## PRKRA – Interferon-inducible double-stranded RNA-dependent protein kinase activator A, Bos taurus [Q2HJ92]

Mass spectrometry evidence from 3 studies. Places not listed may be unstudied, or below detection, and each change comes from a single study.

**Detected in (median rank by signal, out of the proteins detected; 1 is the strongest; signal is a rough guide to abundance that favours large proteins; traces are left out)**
• arcuate nucleus; rank 2000 of 4300 (1 study)
• anterior pituitary; rank 2300 of 3800 (1 study)
• granulosa cells; rank 2600 of 4100 (1 study)